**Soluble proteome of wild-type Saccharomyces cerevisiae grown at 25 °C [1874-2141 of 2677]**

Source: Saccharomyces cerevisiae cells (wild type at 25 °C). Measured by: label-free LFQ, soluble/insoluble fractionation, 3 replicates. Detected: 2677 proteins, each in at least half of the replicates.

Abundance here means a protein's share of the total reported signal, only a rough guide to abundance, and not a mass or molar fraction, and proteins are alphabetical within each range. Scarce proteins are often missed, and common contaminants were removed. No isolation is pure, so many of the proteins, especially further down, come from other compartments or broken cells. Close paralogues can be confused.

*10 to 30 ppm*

| gene | accession | protein | usual location |
| --- | --- | --- | --- |
| AKL1 | P38080 | Serine/threonine-protein kinase AKL1 |  |
| ARE2 | P53629 | Sterol O-acyltransferase 2 | endoplasmic reticulum |
| BOS1 | P25385 | Protein transport protein BOS1 | Golgi and endoplasmic reticulum |
| BRR2 | P32639 | Pre-mRNA-splicing helicase BRR2 | nucleus |
| BUR2 | Q05949 | Protein BUR2 | nucleus |
| CMK2 | P22517 | Calcium/calmodulin-dependent protein kinase II |  |
| CUZ1 | P53899 | CDC48-associated ubiquitin-like/zinc finger protein 1 | cytoplasm and nucleus |
| DEG1 | P31115 | tRNA pseudouridine(38/39) synthase | nucleus |
| DHR2 | P36009 | Probable ATP-dependent RNA helicase DHR2 | nucleus and nucleolus |
| DSC3 | Q12015 | DSC E3 ubiquitin ligase complex subunit 3 | endoplasmic reticulum |
| EAF3 | Q12432 | Chromatin modification-related protein EAF3 | nucleus |
| ECM25 | P32525 | Protein ECM25 | cytoplasm |
| ERG5 | P54781 | C-22 sterol desaturase ERG5 | endoplasmic reticulum |
| EXO70 | P19658 | Exocyst complex component EXO70 | cytoplasmic vesicle and secretory vesicle |
| GOS1 | P38736 | Golgi SNAP receptor complex member 1 | Golgi |
| HAT2 | P39984 | Histone acetyltransferase type B subunit 2 | cytoplasm and nucleus |
| HDA1 | P53973 | Histone deacetylase HDA1 | nucleus |
| IMP2' | P32351 | Sugar utilization regulatory protein IMP2 |  |
| JNM1 | P36224 | Nuclear migration protein JNM1 | cytoplasm and cytoskeleton |
| KAP120 | Q02932 | Importin beta-like protein KAP120 | cytoplasm and nucleus |
| MED4 | Q12343 | Mediator of RNA polymerase II transcription subunit 4 | nucleus |
| MOT1 | P32333 | TATA-binding protein-associated factor MOT1 | mitochondrion and nucleus |
| MPD1 | Q12404 | Protein disulfide-isomerase MPD1 | endoplasmic reticulum |
| MRPL24 | P36525 | Large ribosomal subunit protein bL28m | mitochondrion |
| MRPL33 | P20084 | Large ribosomal subunit protein uL30m | mitochondrion |
| MRPS18 | P42847 | Small ribosomal subunit protein uS11m | mitochondrion |
| MRPS28 | P21771 | Small ribosomal subunit protein uS15m | mitochondrion |
| NUP120 | P35729 | Nucleoporin NUP120 | nucleus and nuclear pore complex |
| NUT1 | P53114 | Mediator of RNA polymerase II transcription subunit 5 | nucleus |
| NUT2 | Q06213 | Mediator of RNA polymerase II transcription subunit 10 | nucleus |
| PIC2 | P40035 | Mitochondrial phosphate carrier protein 2 | mitochondrion |
| POP6 | P53218 | Ribonucleases P/MRP protein subunit POP6 | nucleus |
| PSY4 | P38193 | Serine/threonine-protein phosphatase 4 regulatory subunit 2 | nucleus |
| RHB1 | P25378 | GTP-binding protein RHB1 | cell membrane |
| RPP1 | P38786 | Ribonuclease P/MRP protein subunit RPP1 | nucleus |
| RRP17 | Q04031 | Ribosomal RNA-processing protein 17 | nucleus and nucleolus |
| SDH7 | Q04401 | Succinate dehydrogenase assembly factor 3, mitochondrial | mitochondrion |
| SEC61 | P32915 | Protein transport protein SEC61 | endoplasmic reticulum |
| SET2 | P46995 | Histone-lysine N-methyltransferase, H3 lysine-36 specific | nucleus and chromosome |
| SIM1 | P40472 | Probable secreted beta-glucosidase SIM1 | secreted and cell wall |
| SML1 | Q04964 | Ribonucleotide reductase inhibitor protein SML1 | nucleus and cytoplasm |
| SMY1 | P32364 | Kinesin-related protein SMY1 | cytoplasm and cytoskeleton |
| SRC1 | Q03707 | Inner nuclear membrane protein SRC1 | nucleus |
| SWC5 | P38326 | SWR1-complex protein 5 | nucleus |
| THP2 | O13539 | THO complex subunit THP2 | nucleus |
| TOM1 | Q03280 | E3 ubiquitin-protein ligase TOM1 | nucleus and nucleolus |
| TOM20 | P35180 | Mitochondrial import receptor subunit TOM20 | mitochondrion |
| TRA1 | P38811 | SAGA complex/NuA4 acetyltransferase complex subunit TRA1 | nucleus |
| TRM13 | Q12383 | tRNA:m(4)X modification enzyme TRM13 | cytoplasm and nucleus |
| UBP2 | Q01476 | Ubiquitin carboxyl-terminal hydrolase 2 |  |
| UBX5 | Q06682 | UBX domain-containing protein 5 | nucleus and cytoplasm |
| YDR248C | Q03786 | Probable gluconokinase | cytoplasm |
| YER152C | P10356 | Uncharacterized protein YER152C |  |
| YHR045W | P38775 | Putative uncharacterized protein YHR045W | membrane |
| YHR097C | P38809 | Uncharacterized protein YHR097C | cytoplasm and nucleus |
| YLH47 | Q06493 | LETM1 domain-containing protein YLH47, mitochondrial | mitochondrion |
| YLR460C/YCR102C | P54007 | Uncharacterized protein YLR460C |  |
| YML082W | Q04533 | Putative cystathionine gamma-synthase YML082W |  |
| YMR310C | Q04867 | Putative methyltransferase YMR310C | nucleus |
| YNL040W | P53960 | Putative alanyl-tRNA editing protein alaX |  |
| YOP1 | Q12402 | Protein YOP1 | endoplasmic reticulum and Golgi |
| YPR010C-A | A5Z2X5 | UPF0495 protein YPR010C-A | cytoplasm and membrane |

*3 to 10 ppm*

| gene | accession | description | usual location |
| --- | --- | --- | --- |
| AAD16 | Q02895 | Putative aryl-alcohol dehydrogenase AAD16 |  |
| AAT1 | Q01802 | Aspartate aminotransferase, mitochondrial | mitochondrion |
| AFG1 | P32317 | Protein AFG1 |  |
| AFG3 | P39925 | Mitochondrial inner membrane m-AAA protease component YTA10 | mitochondrion |
| AIM25 | P47140 | Altered inheritance rate of mitochondria protein 25 | mitochondrion |
| AIM6 | Q07716 | Altered inheritance of mitochondria protein 6 |  |
| ALD2 | P47771 | Aldehyde dehydrogenase [NAD(P)+] 1 | cytoplasm |
| ALT2 | P52892 | Inactive alanine aminotransferase | cytoplasm and nucleus |
| APL2 | P36000 | AP-1 complex subunit beta-1 | cell membrane and membrane |
| ATF2 | P53296 | Alcohol O-acetyltransferase 2 | lipid droplet and endoplasmic reticulum |
| ATG13 | Q06628 | Autophagy-related protein 13 | cytoplasm and preautophagosomal structure |
| ATG21 | Q02887 | Autophagy-related protein 21 | cytoplasm and vacuole |
| BAP2 | P38084 | Leu/Val/Ile amino-acid permease | cell membrane |
| BDF1 | P35817 | Bromodomain-containing factor 1 | nucleus |
| BEM4 | P39011 | GTPase-GDP dissociation stimulator BEM4 | nucleus and cytoplasm |
| BLM10 | P43583 | Proteasome activator BLM10 | nucleus and cytoplasm |
| BUD27 | P43573 | Bud site selection protein 27 | cytoplasm |
| BUD3 | P25558 | Bud site selection protein 3 |  |
| BUD6 | P41697 | Bud site selection protein 6 |  |
| BUG1 | Q12191 | Binder of USO1 and GRH1 protein 1 | cytoplasm and Golgi |
| BYE1 | P36106 | Transcription factor BYE1 | nucleus |
| CAB1 | Q04430 | Pantothenate kinase CAB1 | cytoplasm and nucleus |
| CAF40 | P53829 | Protein CAF40 | cytoplasm and nucleus |
| CDC123 | Q05791 | Translation initiation factor eIF2 assembly protein | cytoplasm |
| CDC14 | Q00684 | Tyrosine-protein phosphatase CDC14 | nucleus and nucleolus |
| CDD1 | Q06549 | Cytidine deaminase |  |
| CMC2 | Q3E7A4 | COX assembly mitochondrial protein 2 | mitochondrion |
| CMK1 | P27466 | Calcium/calmodulin-dependent protein kinase I |  |
| COG4 | Q06096 | Conserved oligomeric Golgi complex subunit 4 | Golgi |
| COG6 | P53959 | Conserved oligomeric Golgi complex subunit 6 | Golgi |
| COQ5 | P49017 | 2-methoxy-6-polyprenyl-1,4-benzoquinol methylase, mitochondrial | mitochondrion |
| COX2 | P00410 | Cytochrome c oxidase subunit 2 | mitochondrion |
| CPD1 | P53314 | 2',3'-cyclic-nucleotide 3'-phosphodiesterase | Golgi |
| CTT1 | P06115 | Catalase T | cytoplasm |
| CYT1 | P07143 | Cytochrome c1, heme protein, mitochondrial | mitochondrion |
| DBP7 | P36120 | ATP-dependent RNA helicase DBP7 | nucleus and nucleolus |
| DCC1 | P25559 | Sister chromatid cohesion protein DCC1 |  |
| DDP1 | Q99321 | Diphosphoinositol polyphosphate phosphohydrolase DDP1 | cytoplasm and nucleus |
| DFG5 | Q05031 | Mannan endo-1,6-alpha-mannosidase DFG5 | cell membrane |
| DJP1 | P40564 | DnaJ-like protein 1 | cytoplasm |
| DMA1 | P38823 | E3 ubiquitin-protein ligase DMA1 | cytoplasm |
| DML1 | Q03652 | Protein DML1 | cytoplasm and mitochondrion |
| DNF3 | Q12674 | Probable phospholipid-transporting ATPase DNF3 | Golgi and endosome membrane |
| DOP1 | Q03921 | Protein DOP1 | Golgi |
| DUN1 | P39009 | DNA damage response protein kinase DUN1 | nucleus |
| DYN2 | Q02647 | Dynein light chain 1, cytoplasmic | cytoplasm and cytoskeleton |
| EBS1 | Q03466 | Nonsense-mediated mRNA decay factor EBS1 | nucleus and chromosome |
| ECM2 | P38241 | Pre-mRNA-splicing factor SLT11 | nucleus |
| EGO2 | Q3E830 | Protein EGO2 |  |
| ELF1 | P36053 | Transcription elongation factor 1 | nucleus |
| ERP1 | Q05359 | Protein ERP1 | endoplasmic reticulum |
| ERR3/ERR2/ERR1 | P42222 | Enolase-related protein 3 |  |
| EUG1 | P32474 | Protein disulfide-isomerase EUG1 | endoplasmic reticulum |
| FAR8 | Q05040 | Factor arrest protein 8 | cytoplasm and endoplasmic reticulum |
| FET4 | P40988 | Low-affinity Fe(2+) transport protein | membrane |
| FKH1 | P40466 | Fork head protein homolog 1 | nucleus and cytoplasm |
| FMP52 | P40008 | Protein FMP52, mitochondrial | mitochondrion |
| FRA1 | Q07825 | Putative Xaa-Pro aminopeptidase FRA1 | cytoplasm |
| FUS3 | P16892 | Mitogen-activated protein kinase FUS3 | nucleus and cytoplasm |
| FYV7 | Q12247 | rRNA-processing protein FYV7 | nucleus and nucleolus |
| FYV8 | P46949 | Protein FYV8 |  |
| GDA1 | P32621 | Guanosine-diphosphatase | Golgi |
| GPI17 | Q04080 | GPI transamidase component GPI17 | endoplasmic reticulum |
| GPM2 | Q12008 | Phosphoglycerate mutase 2 | cytoplasm |
| HEH2 | Q03281 | Inner nuclear membrane protein HEH2 | nucleus |
| HEL2 | Q05580 | E3 ubiquitin-protein ligase HEL2 | cytoplasm |
| HNT2 | P49775 | Bis(5'-adenosyl)-triphosphatase | cytoplasm and nucleus |
| HPC2 | Q01448 | Histone promoter control protein 2 | nucleus and chromosome |
| HSE1 | P38753 | Class E vacuolar protein-sorting machinery protein HSE1 | endosome membrane |
| HSF1 | P10961 | Heat shock transcription factor | nucleus |
| HST2 | P53686 | NAD-dependent protein deacetylase HST2 | cytoplasm and nucleus |
| HSU1 | Q12198 | Homocysteine/cysteine synthase | cytoplasm |
| IES3 | Q12345 | Ino eighty subunit 3 | nucleus |
| IES4 | Q08561 | Ino eighty subunit 4 | nucleus |
| IML2 | P47031 | Inclusion body clearance protein IML2 | cytoplasm and nucleus |
| IRC21 | Q04772 | Increased recombination centers protein 21 |  |
| IRR1 | P40541 | Cohesin subunit SCC3 | nucleus and chromosome |
| JSN1 | P47135 | Protein JSN1 |  |
| LAS17 | Q12446 | Proline-rich protein LAS17 |  |
| LDB7 | P38210 | Chromatin structure-remodeling complex protein RSC14 | nucleus |
| LSM8 | P47093 | LSM2-LSM8 complex subunit LSM8 | nucleus and cytoplasm |
| MAD1 | P40957 | Spindle assembly checkpoint component MAD1 | nucleus |
| MAF1 | P41910 | Repressor of RNA polymerase III transcription MAF1 | cytoplasm and nucleus |
| MCM1 | P11746 | Pheromone receptor transcription factor | nucleus |
| MED6 | P38782 | Mediator of RNA polymerase II transcription subunit 6 | nucleus |
| MET18 | P40469 | DNA repair/transcription protein MET18/MMS19 | nucleus |
| MHT1 | Q12525 | Homocysteine S-methyltransferase 1 | cytoplasm |
| MNN5 | P46982 | Alpha-1,2-mannosyltransferase MNN5 | Golgi |
| MRPL10 | P36520 | Large ribosomal subunit protein uL15m | mitochondrion |
| MRPL11 | P36521 | Large ribosomal subunit protein uL10m | mitochondrion |
| MRPL51 | Q06090 | Large ribosomal subunit protein mL43 | mitochondrion |
| MRPL6 | P32904 | Large ribosomal subunit protein uL6m | mitochondrion |
| MRPS16 | Q02608 | Small ribosomal subunit protein bS16m | mitochondrion |
| MRPS9 | P38120 | Small ribosomal subunit protein uS9m | mitochondrion |
| MSI1 | P13712 | Histone-binding protein MSI1 | cytoplasm and nucleus |
| MSN2 | P33748 | Zinc finger protein MSN2 | cytoplasm and nucleus |
| MSR1 | P38714 | Arginine--tRNA ligase, mitochondrial | mitochondrion |
| MTQ2 | Q03920 | eRF1 methyltransferase catalytic subunit MTQ2 | cytoplasm and nucleus |
| MXR2 | P25566 | Peptide methionine sulfoxide reductase 2 |  |
| NAB6 | Q03735 | RNA-binding protein NAB6 | cytoplasm |
| NAS2 | P40555 | Probable 26S proteasome regulatory subunit p27 |  |
| NDI1 | P32340 | Rotenone-insensitive NADH-ubiquinone oxidoreductase, mitochondrial | mitochondrion |
| NMA2 | P53204 | Nicotinamide/nicotinic acid mononucleotide adenylyltransferase 2 | nucleus |
| NMD5 | P46970 | Nonsense-mediated mRNA decay protein 5 | nucleus and cytoplasm |
| NNR2 | P36059 | ATP-dependent (S)-NAD(P)H-hydrate dehydratase | cytoplasm |
| NSI1 | Q12457 | RNA polymerase I termination factor | nucleus and nucleolus |
| NST1 | P53935 | Stress response protein NST1 | cytoplasm |
| NUC1 | P08466 | Mitochondrial nuclease | mitochondrion |
| NUP170 | P38181 | Nucleoporin NUP170 | nucleus and nuclear pore complex |
| NUP85 | P46673 | Nucleoporin NUP85 | nucleus and nuclear pore complex |
| OPI10 | Q08202 | Protein OPI10 | cytoplasm and nucleus |
| OSH3 | P38713 | Oxysterol-binding protein homolog 3 | cytoplasm and endoplasmic reticulum |
| OSM1 | P21375 | Fumarate reductase 2 | mitochondrion |
| PAM16 | P42949 | Mitochondrial import inner membrane translocase subunit TIM16 | mitochondrion |
| PBS2 | P08018 | MAP kinase kinase PBS2 | cytoplasm |
| PDP3 | Q06188 | NuA3 HAT complex component PDP3 | nucleus and cytoplasm |
| PIB2 | P53191 | Glutamine sensor PIB2 | vacuole |
| PIH1 | P38768 | Protein interacting with Hsp90 1 | cytoplasm and nucleus |
| PLP1 | Q04004 | Phosducin-like protein 1 | cytoplasm |
| POA1 | P38218 | ADP-ribose 1''-phosphate phosphatase |  |
| POL3 | P15436 | DNA polymerase delta catalytic subunit | nucleus |
| POS5 | Q06892 | NADH kinase POS5, mitochondrial | mitochondrion |
| PRK1 | P40494 | Actin-regulating kinase PRK1 | cytoplasm and cytoskeleton |
| PRP28 | P23394 | Pre-mRNA-splicing ATP-dependent RNA helicase PRP28 | cytoplasm and nucleus |
| PRR1 | P28708 | Serine/threonine-protein kinase PRR1 | cytoplasm |
| PSP1 | P50896 | Protein PSP1 | cytoplasm and mitochondrion |
| PXP2 | P47148 | Peroxisomal protein 2 | peroxisome and cytoplasm |
| PYK2 | P52489 | Pyruvate kinase 2 |  |
| RAM2 | P29703 | Protein farnesyltransferase/geranylgeranyltransferase type-1 subunit alpha | cytoplasm |
| RAT1 | Q02792 | 5'-3' exoribonuclease 2 | nucleus |
| RHO5 | P53879 | GTP-binding protein RHO5 | membrane and mitochondrion |
| RIB2 | Q12362 | Bifunctional protein RIB2 | cytoplasm |
| RLF2 | Q12495 | Chromatin assembly factor 1 subunit A | nucleus |
| ROM2 | P51862 | RHO1 GDP-GTP exchange protein 2 |  |
| RPC11 | Q04307 | DNA-directed RNA polymerase III subunit RPC10 | nucleus and nucleolus |
| RPC25 | P35718 | DNA-directed RNA polymerase III subunit RPC8 | nucleus |
| RPN14 | P53196 | 26S proteasome regulatory subunit RPN14 | cytoplasm and nucleus |
| RSM22 | P36056 | Ribosome assembly protein RSM22, mitochondrial | mitochondrion |
| RSR1 | P13856 | Ras-related protein RSR1 | cell membrane |
| RUP1 | Q12242 | UBA domain-containing protein RUP1 | cytoplasm and nucleus |
| RXT2 | P38255 | Transcriptional regulatory protein RXT2 | nucleus |
| SAP155 | P43612 | SIT4-associating protein SAP155 | cytoplasm |
| SCJ1 | P25303 | DnaJ-related protein SCJ1 | endoplasmic reticulum |
| SCS7 | Q03529 | Ceramide very long chain fatty acid hydroxylase SCS7 | endoplasmic reticulum |
| SDS3 | P40505 | Transcriptional regulatory protein SDS3 | nucleus |
| SEC1 | P30619 | Protein transport protein SEC1 |  |
| SEC3 | P33332 | Exocyst complex component SEC3 |  |
| SEC63 | P14906 | Protein translocation protein SEC63 | endoplasmic reticulum and nucleus |
| SEC8 | P32855 | Exocyst complex component SEC8 | cytoplasm and cell membrane |
| SET3 | P36124 | SET domain-containing protein 3 |  |
| SFB2 | P53953 | SED5-binding protein 2 | cytoplasm and Golgi |
| SGV1 | P23293 | Serine/threonine-protein kinase BUR1 | nucleus |
| SIP5 | P40210 | Protein SIP5 | cytoplasm |
| SKN1 | P33336 | Beta-glucan synthesis-associated protein SKN1 | membrane |
| SMC1 | P32908 | Structural maintenance of chromosomes protein 1 | nucleus and chromosome |
| SMX3 | P54999 | Small nuclear ribonucleoprotein F | nucleus and cytoplasm |
| SOL4 | P53315 | 6-phosphogluconolactonase 4 | cytoplasm |
| SPT4 | P32914 | Transcription elongation factor SPT4 | nucleus and chromosome |
| SSL1 | Q04673 | General transcription and DNA repair factor IIH subunit SSL1 | nucleus |
| SSS1 | P35179 | Protein transport protein SSS1 | endoplasmic reticulum |
| STE12 | P13574 | Protein STE12 | nucleus |
| STE50 | P25344 | Protein STE50 |  |
| SWI6 | P09959 | Regulatory protein SWI6 | nucleus and cytoplasm |
| TAF9 | Q05027 | SAGA complex/transcription factor TFIID complex subunit TAF9 | nucleus |
| TAH11 | P47112 | Cell division cycle protein CDT1 | cytoplasm and nucleus |
| TFA1 | P36100 | Transcription initiation factor IIE subunit alpha | nucleus |
| TFB1 | P32776 | General transcription and DNA repair factor IIH subunit TFB1 | nucleus |
| TFB3 | Q03290 | RNA polymerase II transcription factor B subunit 3 | nucleus |
| TFC7 | Q12415 | Transcription factor tau 55 kDa subunit | nucleus |
| TIM11 | P81449 | ATP synthase subunit e, mitochondrial | mitochondrion |
| TOS7 | Q08157 | Uncharacterized membrane protein TOS7 | vacuole and cell membrane |
| TRM11 | Q12463 | tRNA (guanine(10)-N(2))-methyltransferase | cytoplasm |
| TRM732 | Q03496 | tRNA (32-2'-O)-methyltransferase regulator TRM732 | cytoplasm |
| TRS33 | Q99394 | Trafficking protein particle complex subunit 33 | Golgi and endoplasmic reticulum |
| TY1B-ER1/TY1B-ML2/TY1B-A | Q03612 | Transposon Ty1-ER1 Gag-Pol polyprotein | cytoplasm and nucleus |
| UBR1 | P19812 | E3 ubiquitin-protein ligase UBR1 |  |
| UFD4 | P33202 | Ubiquitin fusion degradation protein 4 |  |
| URH1 | Q04179 | Uridine nucleosidase | cytoplasm and nucleus |
| UTP11 | P34247 | U3 small nucleolar RNA-associated protein 11 | nucleus and nucleolus |
| VAR1 | P02381 | Small ribosomal subunit protein uS3m | mitochondrion |
| VID27 | P40157 | Vacuolar import and degradation protein 27 | cytoplasm |
| VMA22 | P38784 | Vacuolar ATPase assembly protein VMA22 |  |
| VPS17 | P32913 | Vacuolar protein sorting-associated protein 17 | endomembrane system |
| VPS30 | Q02948 | Vacuolar protein sorting-associated protein 30 | endosome membrane and vacuole |
| VPS45 | P38932 | Vacuolar protein sorting-associated protein 45 | cytoplasm and vacuole |
| WHI4 | Q07655 | Protein WHI4 | cytoplasm |
| WTM2 | Q12206 | Transcriptional modulator WTM2 |  |
| YAF9 | P53930 | Protein AF-9 homolog | cytoplasm and nucleus |
| YAP1802 | P53309 | Clathrin coat assembly protein AP180B | bud and bud neck |
| YBT1 | P32386 | ATP-dependent bile acid permease | vacuole |
| YCK3 | P39962 | Casein kinase I homolog 3 | cell membrane and nucleus |
| YCL012C | Q8J0M4 | UPF0357 protein YCL012C |  |
| YGR126W | P53274 | Uncharacterized protein YGR126W |  |
| YGR283C | P53336 | Putative methyltransferase YGR283C | nucleus and nucleolus |
| YHR127W | P38833 | Uncharacterized protein YHR127W |  |
| YHR138C | P38841 | Uncharacterized protein YHR138C |  |
| YJU2 | P28320 | Splicing factor YJU2 | nucleus |
| YKL091C | P33324 | CRAL-TRIO domain-containing protein YKL091C |  |
| YLR126C | Q12288 | Putative glutamine amidotransferase YLR126C | cytoplasm |
| YMR31 | P19955 | Alpha-ketoglutarate dehydrogenase subunit 4, mitochondrial | mitochondrion |
| YOR238W | Q08634 | Uncharacterized protein YOR238W | cytoplasm |
| YPK9 | Q12697 | Vacuolar cation-transporting ATPase YPK9 | vacuole |
| YPP1 | P46951 | Cargo-transport protein YPP1 | cytoplasmic granule and cell membrane |
| YPR089W | O13585 | Dilute domain-containing protein YPR089W | Golgi |
| YTA7 | P40340 | ATPase histone chaperone YTA7 | chromosome and centromere |
| ZTA1 | P38230 | Probable quinone oxidoreductase |  |